Title: Uncharacterized protein (XRCC4), Gallus gallus [F1NDC0]

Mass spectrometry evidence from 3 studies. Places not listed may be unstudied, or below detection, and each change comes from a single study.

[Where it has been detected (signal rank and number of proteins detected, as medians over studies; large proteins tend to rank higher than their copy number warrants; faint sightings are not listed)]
  brain; no. 3500 of 6300 (1 study)
  chondrogenic micromass culture; no. 3900 of 5900 (1 study)

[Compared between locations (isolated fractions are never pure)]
  Gallus gallus embryo cells; migrasomes (trypsin) vs cell body: 1.4-fold lower (n=2)